**Rho1 – Ras-like GTP-binding protein Rho1 in Drosophila melanogaster**

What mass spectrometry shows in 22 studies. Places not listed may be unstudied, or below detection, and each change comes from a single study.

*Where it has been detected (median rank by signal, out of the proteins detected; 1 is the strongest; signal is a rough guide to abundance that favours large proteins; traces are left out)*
  head | no. 340 of 4600 (4 studies, 270 to 410)
  prepupa | no. 550 of 6900 (1 study)
  larva | no. 520 of 5100 (2 studies, 290 to 750)
  midgut | no. 340 of 1900 (2 studies, 330 to 340)
  whole body | no. 450 of 3100 (3 studies, 430 to 920)
  female reproductive tract | no. 330 of 1700 (1 study)
  flight muscle | no. 580 of 2200 (1 study)
  embryo | no. 520 of 1600 (1 study)
  male accessory gland | no. 520 of 1500 (1 study)
  trachea | no. 360 of 700 (1 study)
  testis | no. 1100 of 5700 (1 study)
  S2R+ cells | no. 1000 of 4200 (1 study)
  preblastoderm embryo extract | no. 1100 of 2500 (1 study)
  S2 cells | no. 830 of 1400 (1 study)
  S2 cells (Drosophila melanogaster with Cricket paralysis virus) | no. 850 of 1400 (1 study)

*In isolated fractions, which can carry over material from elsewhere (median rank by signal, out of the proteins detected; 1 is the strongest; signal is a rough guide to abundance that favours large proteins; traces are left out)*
  Kc167 cells, nucleus | no. 190 of 3600 (1 study)
  L2-4 cells, membranes | no. 210 of 3900 (1 study)
  brain, mitochondria | no. 200 of 2000 (1 study)
  S2 cells, lipid droplets | no. 300 of 4100 (1 study)
  L2-4 cells, soluble nuclear extract | no. 290 of 3800 (1 study)
  L2-4 cells, chromatin | no. 370 of 3400 (1 study)
  L2-4 cells, cytoplasm | no. 380 of 3300 (1 study)
  L2-4 cells, final pellet | no. 470 of 3300 (1 study)

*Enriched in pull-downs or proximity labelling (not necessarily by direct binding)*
  Golgi Mgat2-TurboID vs cytosolic V5-TurboID labeling, in NeutrAvidin pull-downs of biotinylated proteins from fat body of Drosophila melanogaster larvae 6 h after wing imaginal disc ablation: 2.7-fold (n=3)
  ER BirA*G3-ER vs cytosolic V5-TurboID labeling, in NeutrAvidin pull-downs of biotinylated proteins from fat body of Drosophila melanogaster larvae 6 h after wing imaginal disc ablation: 3.6-fold (n=3)
  Golgi Mgat2-TurboID vs cytosolic V5-TurboID labeling, in NeutrAvidin pull-downs of biotinylated proteins from fat body of Drosophila melanogaster larvae 0 h after wing imaginal disc ablation: 3.5-fold (n=3)
  ER BirA*G3-ER vs cytosolic V5-TurboID labeling, in NeutrAvidin pull-downs of biotinylated proteins from fat body of Drosophila melanogaster larvae 0 h after wing imaginal disc ablation: 4-fold (n=3)